# Homo sapiens POU domain, class 2, transcription factor 2 (POU2F2) [P09086]

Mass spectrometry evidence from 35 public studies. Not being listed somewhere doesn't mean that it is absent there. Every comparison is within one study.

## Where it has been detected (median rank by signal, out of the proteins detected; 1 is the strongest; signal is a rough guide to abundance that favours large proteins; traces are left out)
* iPSC-derived dopaminergic neurons	no. 1600 of 8800 (1 study)
* iPSC-derived midbrain progenitor cells	no. 1900 of 6700 (1 study)
* A2780 cells	no. 1200 of 2200 (1 study)
* CD4+ T cells	no. 2700 of 7700 (2 studies, 1900 to 3500)
* KCNR cells	no. 3400 of 8700 (1 study)
* MAST109 cells	no. 3500 of 8700 (1 study)
* Ramos cells	no. 2600 of 4500 (5 studies, 1100 to 3800)
* HMy2.C1R cells	no. 3400 of 7700 (1 study)
* Mast97 cells	no. 3700 of 8700 (1 study)
* Burkitt lymphoma tumor	no. 2800 of 4900 (1 study)
* iPSC-derived neuronal cells	no. 3800 of 7600 (1 study)
* JeKo-1 cells	no. 3300 of 5500 (1 study)
* THP-1 macrophages	no. 3500 of 5200 (2 studies, 3400 to 3500)
* leukemic stem/progenitor cells	no. 4300 of 7800 (1 study)
* mobilized peripheral blood CD34+ cells	no. 4500 of 8300 (1 study)
* peripheral blood mononuclear cells	no. 3800 of 6100 (2 studies, 3600 to 4100)
* iPSC-derived microglia	no. 4100 of 6500 (1 study)
* bone marrow plasma cells	no. 4000 of 5900 (1 study)
* LM2 cells	no. 4700 of 7400 (1 study)
* iPSC-derived macrophages	no. 6400 of 9100 (1 study)

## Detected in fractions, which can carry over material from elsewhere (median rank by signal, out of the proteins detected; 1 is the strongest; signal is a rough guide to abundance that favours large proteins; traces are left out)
* SU-DHL-5 cells, chromatin	no. 540 of 3400 (1 study)

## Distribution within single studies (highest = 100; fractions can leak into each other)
* haematopoietic and lymphoid cancer cell lines 100, thyroid cancer cells 89, pleura cancer cell lines 63, autonomic ganglia cancer cell lines 30, down to endometrium cancer cell lines 8

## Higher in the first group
* EBV infection (2 days) vs uninfected, in primary B cells isolated from human peripheral blood and cultured: 1.7× (n=3)
* FBL knockdown vs scrambled control, 96 h, in cultured human cells: 1.9× (n=3)
* 14 days of differentiation (PBS) vs undifferentiated, in human neural stem cells differentiated in culture for 14 days vs human neural stem cells in culture: 4.7× (n=3)
* triciribine (24 h) vs DMSO (24 h), in human KASUMI-2 acute lymphoblastic leukemia cells: 1.4× (n=4)
* squamous cell carcinoma vs adenocarcinoma, in early-stage non-small cell lung cancer tumours: 1.6× (n=32)
* A-83-01 vs no inhibitor, both with TGFb, in human LX2 hepatic stellate cells: 1.8× (n=3)

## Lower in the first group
* iPSC 201B7 vs parental dermal fibroblasts, in human induced pluripotent stem cells 201B7 vs human dermal fibroblasts HDF1388 in culture: quantified only in Fibroblasts (n=3)

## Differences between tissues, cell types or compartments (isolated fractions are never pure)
* nucleus vs cytosol, resting cells, in Homo sapiens CD4+ T cells: 5.3× higher (n=3)

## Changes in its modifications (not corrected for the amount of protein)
* T49 phosphorylation (P09086): 10% serum (10 min) vs untreated, in human cardiac myocytes (HCM) in culture: 20× lower (n=4)